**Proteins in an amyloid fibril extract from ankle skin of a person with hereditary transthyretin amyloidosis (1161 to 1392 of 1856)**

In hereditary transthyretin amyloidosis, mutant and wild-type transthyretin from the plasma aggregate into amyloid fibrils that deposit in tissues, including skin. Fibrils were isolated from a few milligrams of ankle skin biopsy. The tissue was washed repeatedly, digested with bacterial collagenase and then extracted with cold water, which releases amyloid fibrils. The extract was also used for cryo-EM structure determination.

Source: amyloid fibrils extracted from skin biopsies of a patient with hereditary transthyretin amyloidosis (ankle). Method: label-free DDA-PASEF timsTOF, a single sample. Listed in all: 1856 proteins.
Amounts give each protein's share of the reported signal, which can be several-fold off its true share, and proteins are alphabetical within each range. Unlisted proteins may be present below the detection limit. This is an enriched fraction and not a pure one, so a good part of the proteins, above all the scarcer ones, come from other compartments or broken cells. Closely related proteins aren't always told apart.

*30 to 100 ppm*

| Gene | Protein | Usual location |
| --- | --- | --- |
| ABHD10 | Palmitoyl-protein thioesterase ABHD10, mitochondrial | mitochondrion |
| ABHD12 | Lysophosphatidylserine lipase ABHD12 | endoplasmic reticulum |
| ACADS | Short-chain specific acyl-CoA dehydrogenase, mitochondrial | mitochondrion |
| ACER1 | Alkaline ceramidase 1 | endoplasmic reticulum |
| ACSL1 | Long-chain-fatty-acid--CoA ligase 1 | mitochondrion and peroxisome |
| ACTR1A | Alpha-centractin | cytoplasm and cytoskeleton |
| AHSG | Alpha-2-HS-glycoprotein | secreted |
| ALDH1B1 | Aldehyde dehydrogenase X, mitochondrial | mitochondrion |
| APEH | Acylamino-acid-releasing enzyme | cytoplasm |
| ARMC10 | Armadillo repeat-containing protein 10 | endoplasmic reticulum and mitochondrion |
| ARPC5 | Actin-related protein 2/3 complex subunit 5 | cytoplasm and cytoskeleton |
| ATP6V0C | V-type proton ATPase 16 kDa proteolipid subunit c | cytoplasmic vesicle and clathrin-coated vesicle membrane |
| ATRN | Attractin | cell membrane and secreted |
| BDH1 | D-beta-hydroxybutyrate dehydrogenase, mitochondrial | mitochondrion |
| C11orf54 | Ester hydrolase C11orf54 | nucleus and cytoplasm |
| CA12 | Carbonic anhydrase 12 | membrane and cell membrane |
| CASK | Peripheral plasma membrane protein CASK | nucleus and cytoplasm |
| CCT6A | T-complex protein 1 subunit zeta | cytoplasm |
| CD63 | CD63 antigen | cell membrane and lysosome |
| CLCA4 | Calcium-activated chloride channel regulator 4 | cell membrane and apical cell membrane |
| COL8A2 | Collagen alpha-2(VIII) chain | secreted and extracellular space |
| COPB1 | Coatomer subunit beta | cytoplasm and Golgi |
| COPB2 | Coatomer subunit beta' | cytoplasm and cytosol |
| CP | Ceruloplasmin | secreted |
| CPQ | Carboxypeptidase Q | endoplasmic reticulum and Golgi |
| CROT | Peroxisomal carnitine O-octanoyltransferase | peroxisome |
| CSRP1 | Cysteine and glycine-rich protein 1 | nucleus |
| CTNNA2 | Catenin alpha-2 | cell membrane and cytoplasm |
| CYB5A | Cytochrome b5 | endoplasmic reticulum and microsome membrane |
| DBI | Acyl-CoA-binding protein | endoplasmic reticulum and Golgi |
| DBNL | Drebrin-like protein | cytoplasm and cytoskeleton |
| DCT | L-dopachrome tautomerase | melanosome membrane and melanosome |
| DGLUCY | D-glutamate cyclase, mitochondrial | mitochondrion |
| DLG1 | Disks large homolog 1 | cell membrane and basolateral cell membrane |
| DNM2 | Dynamin-2 | cytoplasm and cytoskeleton |
| DPT | Dermatopontin | secreted and extracellular space |
| E9PSI1 | Transmembrane 9 superfamily member |  |
| EDIL3 | EGF-like repeat and discoidin I-like domain-containing protein 3 | secreted |
| EIF2S3 | Eukaryotic translation initiation factor 2 subunit 3 | cytoplasm and cytosol |
| EIF3A | Eukaryotic translation initiation factor 3 subunit A | cytoplasm |
| EIF4H | Eukaryotic translation initiation factor 4H | cytoplasm and perinuclear region |
| EML4 | Echinoderm microtubule-associated protein-like 4 | cytoplasm and cytoskeleton |
| ERGIC2 | Endoplasmic reticulum-Golgi intermediate compartment protein 2 | endoplasmic reticulum and Golgi |
| ESYT2 | Extended synaptotagmin-2 | cell membrane and endoplasmic reticulum |
| EVPL | Envoplakin | cell junction and desmosome |
| FCGBP | IgGFc-binding protein | secreted |
| GALNT3 | Polypeptide N-acetylgalactosaminyltransferase 3 | Golgi |
| GDI1 | Rab GDP dissociation inhibitor alpha | cytoplasm and Golgi |
| GNA13 | Guanine nucleotide-binding protein subunit alpha-13 | cell membrane and melanosome |
| GNS | N-acetylglucosamine-6-sulfatase | lysosome |
| GPR107 | Protein GPR107 | cell membrane and Golgi |
| GREM1 | Gremlin-1 | secreted |
| HARS1 | Histidine--tRNA ligase, cytoplasmic | cytoplasm |
| HIBADH | 3-hydroxyisobutyrate dehydrogenase, mitochondrial | mitochondrion |
| HLA-DPA1 | HLA class II histocompatibility antigen, DP alpha 1 chain | cell membrane and endoplasmic reticulum |
| HMGB1 | High mobility group protein B1 | nucleus and chromosome |
| HNRNPA0 | Heterogeneous nuclear ribonucleoprotein A0 | nucleus |
| HNRNPF | Heterogeneous nuclear ribonucleoprotein F | nucleus and nucleoplasm |
| HSPA4 | Heat shock 70 kDa protein 4 | cytoplasm |
| HSPA4L | Heat shock 70 kDa protein 4L | cytoplasm and nucleus |
| IDH1 | Isocitrate dehydrogenase [NADP] cytoplasmic | cytoplasm and cytosol |
| IGHV3-15 | Immunoglobulin heavy variable 3-15 | secreted and cell membrane |
| IL1RN | Interleukin-1 receptor antagonist protein | secreted and cytoplasm |
| IL36G | Interleukin-36 gamma | cytoplasm and secreted |
| ITIH1 | Inter-alpha-trypsin inhibitor heavy chain H1 | secreted |
| KRTAP11-1 | Keratin-associated protein 11-1 |  |
| KRTAP13-1 | Keratin-associated protein 13-1 |  |
| LAMB3 | Laminin subunit beta-3 | secreted and extracellular space |
| LAMC1 | Laminin subunit gamma-1 | secreted and extracellular space |
| LAMTOR2 | Ragulator complex protein LAMTOR2 | late endosome membrane and lysosome |
| LEMD2 | LEM domain-containing protein 2 | nucleus and cytoplasm |
| LRRC1 | Leucine-rich repeat-containing protein 1 | cytoplasm and membrane |
| MBOAT7 | Membrane-bound acylglycerophosphatidylinositol O-acyltransferase MBOAT7 | endoplasmic reticulum |
| MCAM | Cell surface glycoprotein MUC18 | membrane |
| MCCC1 | Methylcrotonoyl-CoA carboxylase subunit alpha, mitochondrial | mitochondrion |
| MINK1 | Misshapen-like kinase 1 | cytoplasm and postsynaptic density |
| MRPL39 | Large ribosomal subunit protein mL39 | mitochondrion |
| MT-ND4 | NADH-ubiquinone oxidoreductase chain 4 | mitochondrion |
| MTX3 | Metaxin-3 | mitochondrion |
| NARS1 | Asparagine--tRNA ligase, cytoplasmic | cytoplasm |
| NCEH1 | Neutral cholesterol ester hydrolase 1 | cell membrane and microsome |
| NONO | Non-POU domain-containing octamer-binding protein | nucleus and nucleolus |
| PARK7 | Parkinson disease protein 7 | cell membrane and cytoplasm |
| PDGFRB | Platelet-derived growth factor receptor beta | cell membrane and cytoplasmic vesicle |
| PFKL | ATP-dependent 6-phosphofructokinase, liver type | cytoplasm |
| PGRMC1 | Membrane-associated progesterone receptor component 1 | microsome membrane and smooth endoplasmic reticulum membrane |
| PGRMC2 | Membrane-associated progesterone receptor component 2 | membrane and nucleus |
| PIP4P1 | Type 1 phosphatidylinositol 4,5-bisphosphate 4-phosphatase | late endosome membrane and lysosome |
| PITRM1 | Presequence protease, mitochondrial | mitochondrion |
| PLGRKT | Plasminogen receptor (KT) | cell membrane |
| PON3 | Serum paraoxonase/lactonase 3 | secreted and extracellular space |
| PPA1 | Inorganic pyrophosphatase | cytoplasm |
| PPP3CA | Protein phosphatase 3 catalytic subunit alpha | cytoplasm and cell membrane |
| PSMB8 | Proteasome subunit beta type-8 | cytoplasm and nucleus |
| PSMC4 | 26S proteasome regulatory subunit 6B | cytoplasm and nucleus |
| PSMD11 | 26S proteasome non-ATPase regulatory subunit 11 | nucleus and cytoplasm |
| PSMD12 | 26S proteasome non-ATPase regulatory subunit 12 |  |
| RAB13 | Ras-related protein Rab-13 | cell membrane and cytoplasmic vesicle membrane |
| RAB38 | Ras-related protein Rab-38 | cell membrane and melanosome |
| RHBDF1 | Inactive rhomboid protein 1 | endoplasmic reticulum and Golgi |
| RO60 | RNA-binding protein RO60 | cytoplasm |
| RPL10A | Large ribosomal subunit protein uL1 | cytoplasm |
| RPL29 | Large ribosomal subunit protein eL29 | cytoplasm |
| RPL36A | Large ribosomal subunit protein eL42 | cytoplasm |
| RPS13 | Small ribosomal subunit protein uS15 | cytoplasm and nucleus |
| RPS19 | Small ribosomal subunit protein eS19 | cytoplasm and nucleus |
| S100A4 | Protein S100-A4 | secreted and nucleus |
| SDF2 | Stromal cell-derived factor 2 | secreted |
| SERPINB13 | Serpin B13 | cytoplasm |
| SERPINB6 | Serpin B6 | cytoplasm |
| SLC16A1 | Monocarboxylate transporter 1 | cell membrane and basolateral cell membrane |
| SLC66A3 | Solute carrier family 66 member 3 | membrane |
| SNRPD2 | Small nuclear ribonucleoprotein Sm D2 | cytoplasm and cytosol |
| SPINT2 | Kunitz-type protease inhibitor 2 | cell membrane and cytoplasm |
| SPPL2A | Signal peptide peptidase-like 2A | late endosome membrane and lysosome |
| SPRR4 | Small proline-rich protein 4 | cytoplasm and cell cortex |
| STX7 | Syntaxin-7 | early endosome membrane |
| TFAM | Transcription factor A, mitochondrial | mitochondrion |
| THBD | Thrombomodulin | membrane |
| TIMM13 | Mitochondrial import inner membrane translocase subunit Tim13 | mitochondrion |
| TIMM50 | Mitochondrial import inner membrane translocase subunit TIM50 | mitochondrion and nucleus |
| TIMM8A | Mitochondrial import inner membrane translocase subunit Tim8 A | mitochondrion |
| TMEM30A | Cell cycle control protein 50A | membrane and cell membrane |
| TMEM87A | Transmembrane protein 87A | cell membrane and Golgi |
| TNKS1BP1 | 182 kDa tankyrase-1-binding protein | nucleus and cytoplasm |
| TPM2 | Tropomyosin beta chain | cytoplasm and cytoskeleton |
| TPPP3 | Tubulin polymerization-promoting protein family member 3 | cytoplasm and cytoskeleton |
| UNC45A | Protein unc-45 homolog A | cytoplasm and perinuclear region |
| VARS1 | Valine--tRNA ligase |  |
| VCAN | Versican core protein | secreted and extracellular space |
| VKORC1L1 | Vitamin K epoxide reductase complex subunit 1-like protein 1 | endoplasmic reticulum |
| VPS4B | Vacuolar protein sorting-associated protein 4B | late endosome membrane |
| VSIG8 | V-set and immunoglobulin domain-containing protein 8 | membrane |

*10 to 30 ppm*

| Gene | Name | Usual location |
| --- | --- | --- |
| ACAD8 | Isobutyryl-CoA dehydrogenase, mitochondrial | mitochondrion |
| ACADM | Medium-chain specific acyl-CoA dehydrogenase, mitochondrial | mitochondrion |
| ADGRE5 | Adhesion G protein-coupled receptor E5 | cell membrane and secreted |
| ADH5 | Alcohol dehydrogenase class-3 | cytoplasm |
| AGL | Glycogen debranching enzyme | cytoplasm |
| AK4 | Adenylate kinase 4, mitochondrial | mitochondrion |
| AMBP | Protein AMBP | secreted and endoplasmic reticulum |
| APOC1 | Apolipoprotein C-I | secreted |
| APOOL | MICOS complex subunit MIC27 | mitochondrion |
| ATL3 | Atlastin-3 | endoplasmic reticulum |
| ATP4A | Potassium-transporting ATPase alpha chain 1 | apical cell membrane |
| ATP6AP1 | V-type proton ATPase subunit S1 | endoplasmic reticulum and cytoplasmic vesicle |
| CA4 | Carbonic anhydrase 4 | cell membrane |
| CAPZA2 | F-actin-capping protein subunit alpha-2 |  |
| CEPT1 | Choline/ethanolaminephosphotransferase 1 | endoplasmic reticulum and nucleus |
| CHP1 | Calcineurin B homologous protein 1 | nucleus and cytoplasm |
| CISD2 | CDGSH iron-sulfur domain-containing protein 2 | endoplasmic reticulum and mitochondrion |
| CLPTM1L | Lipid scramblase CLPTM1L | endoplasmic reticulum |
| DHCR7 | 7-dehydrocholesterol reductase | endoplasmic reticulum |
| DPP3 | Dipeptidyl peptidase 3 | cytoplasm and cytosol |
| ECI2 | Enoyl-CoA delta isomerase 2 | mitochondrion and peroxisome |
| EIF3B | Eukaryotic translation initiation factor 3 subunit B | cytoplasm and stress granule |
| EIF3I | Eukaryotic translation initiation factor 3 subunit I | cytoplasm |
| EIF3M | Eukaryotic translation initiation factor 3 subunit M | cytoplasm |
| EIF4G1 | Eukaryotic translation initiation factor 4 gamma 1 | cytoplasm and nucleus |
| ELOVL1 | Very long chain fatty acid elongase 1 | endoplasmic reticulum |
| EPS8L2 | Epidermal growth factor receptor kinase substrate 8-like protein 2 | cytoplasm and cell projection |
| ERGIC3 | Endoplasmic reticulum-Golgi intermediate compartment protein 3 | endoplasmic reticulum and Golgi |
| FARSB | Phenylalanine--tRNA ligase beta subunit | cytoplasm |
| FCGRT | IgG receptor FcRn large subunit p51 | cell membrane and endosome membrane |
| FCHO2 | F-BAR domain only protein 2 | membrane and clathrin-coated pit |
| FUCA1 | Tissue alpha-L-fucosidase | lysosome |
| GALC | Galactocerebrosidase | lysosome |
| GLOD4 | Glyoxalase domain-containing protein 4 | mitochondrion |
| GLTP | Glycolipid transfer protein | cytoplasm |
| GSS | Glutathione synthetase |  |
| GUSB | Beta-glucuronidase | lysosome |
| HCCS | Holocytochrome c-type synthase | mitochondrion and membrane |
| HEXA | Beta-hexosaminidase subunit alpha | lysosome |
| HINT2 | Adenosine 5'-monophosphoramidase HINT2 | mitochondrion |
| HPRT1 | Hypoxanthine-guanine phosphoribosyltransferase | cytoplasm |
| HTRA2 | Serine protease HTRA2, mitochondrial | mitochondrion and endoplasmic reticulum |
| HUWE1 | E3 ubiquitin-protein ligase HUWE1 | cytoplasm and nucleus |
| IGLL5 | Immunoglobulin lambda-like polypeptide 5 | secreted |
| ITGA5 | Integrin alpha-5 | cell membrane and cell junction |
| ITGB2 | Integrin beta-2 | cell membrane and membrane raft |
| KARS1 | Lysine--tRNA ligase | cytoplasm and cytosol |
| KRAS | GTPase KRas | cell membrane and endomembrane system |
| KRT81 | Keratin, type II cuticular Hb1 |  |
| LANCL1 | Glutathione S-transferase LANCL1 | cytoplasm and cell membrane |
| LCE1F | Late cornified envelope protein 1F |  |
| LRRC57 | Leucine-rich repeat-containing protein 57 | membrane |
| MCU | Calcium uniporter protein, mitochondrial | mitochondrion |
| MEGF9 | Multiple epidermal growth factor-like domains protein 9 | membrane |
| MPC2 | Mitochondrial pyruvate carrier 2 | mitochondrion |
| MPZL2 | Myelin protein zero-like protein 2 | membrane |
| MRPS27 | Small ribosomal subunit protein mS27 | cytoplasm and mitochondrion |
| NACA | Nascent polypeptide-associated complex subunit alpha, muscle-specific form | cytoplasm and nucleus |
| NDUFA12 | NADH dehydrogenase [ubiquinone] 1 alpha subcomplex subunit 12 | mitochondrion |
| NDUFS5 | NADH dehydrogenase [ubiquinone] iron-sulfur protein 5 | mitochondrion |
| NEDD4 | E3 ubiquitin-protein ligase NEDD4 | cytoplasm and nucleus |
| NRAS | GTPase NRas | cell membrane and Golgi |
| NUCB2 | Nucleobindin-2 | Golgi and membrane |
| P2RX7 | P2X purinoceptor 7 | cell membrane |
| PCBP2 | Poly(rC)-binding protein 2 | nucleus and cytoplasm |
| PCNA | Proliferating cell nuclear antigen | nucleus |
| PF4 | Platelet factor 4 | secreted |
| PITPNB | Phosphatidylinositol transfer protein beta isoform | Golgi and endoplasmic reticulum |
| PLTP | Phospholipid transfer protein | secreted and nucleus |
| PSMB7 | Proteasome subunit beta type-7 | cytoplasm and nucleus |
| PSMC3 | 26S proteasome regulatory subunit 6A |  |
| PSMD3 | 26S proteasome non-ATPase regulatory subunit 3 |  |
| PSMD5 | 26S proteasome non-ATPase regulatory subunit 5 |  |
| PTGES | Prostaglandin E synthase | membrane and cytoplasm |
| PTMA | Prothymosin alpha | nucleus |
| RAB27B | Ras-related protein Rab-27B | membrane and late endosome |
| RAP1A | Ras-related protein Rap-1A | cell membrane and cytoplasm |
| RMDN1 | Regulator of microtubule dynamics protein 1 | cytoplasm and cytoskeleton |
| RPL35A | Large ribosomal subunit protein eL33 | cytoplasm |
| RPL38 | Large ribosomal subunit protein eL38 | cytoplasm |
| RPS21 | Small ribosomal subunit protein eS21 | cytoplasm and cytosol |
| SERINC3 | Serine incorporator 3 | cell membrane and Golgi |
| SH3BGRL3 | SH3 domain-binding glutamic acid-rich-like protein 3 | cytoplasm and cytosol |
| SLC16A10 | Monocarboxylate transporter 10 | cell membrane and basolateral cell membrane |
| SRPRB | Signal recognition particle receptor subunit beta | endoplasmic reticulum |
| SRSF4 | Serine/arginine-rich splicing factor 4 | nucleus |
| STIP1 | Stress-induced-phosphoprotein 1 | cytoplasm and nucleus |
| STS | Steryl-sulfatase | cytoplasmic vesicle and secretory vesicle |
| TMED1 | Transmembrane emp24 domain-containing protein 1 | cell membrane and endoplasmic reticulum |
| TMEM106B | Transmembrane protein 106B | late endosome membrane and lysosome |
| TMEM259 | Membralin | endoplasmic reticulum |
| TOR1B | Torsin-1B | endoplasmic reticulum and nucleus |
| TRIM28 | Transcription intermediary factor 1-beta | nucleus |
| TST | Thiosulfate sulfurtransferase | mitochondrion |
| TUBB4A | Tubulin beta-4A chain | cytoplasm and cytoskeleton |
| TXNDC12 | Thioredoxin domain-containing protein 12 | endoplasmic reticulum |
| U2AF2 | Splicing factor U2AF 65 kDa subunit | nucleus |
| USP5 | Ubiquitin carboxyl-terminal hydrolase 5 | cytoplasm and stress granule |
| WLS | Protein wntless homolog | Golgi and cytoplasmic vesicle membrane |